ARL8C (ADP-ribosylation factor-like protein 8c) in Arabidopsis thaliana

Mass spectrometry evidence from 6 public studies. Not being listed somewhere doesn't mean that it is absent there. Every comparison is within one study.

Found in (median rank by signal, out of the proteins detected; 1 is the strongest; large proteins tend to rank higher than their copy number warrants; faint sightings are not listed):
seed  #1500 of 7800 (1 study)
root  #3200 of 7800 (2 studies, 2200 to 4300)
whole plant  #7000 of 10000 (1 study)

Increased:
seeds of Arabidopsis thaliana accession Cvi-0 vs seeds of Arabidopsis thaliana accession Col-0 | Cvi-0 vs Col-0, imbibed seeds, monosomal fraction | 2.4x (n=3)
12-day-old Arabidopsis thaliana seedlings | snap33-1 mutant vs wild type | 3x (n=3)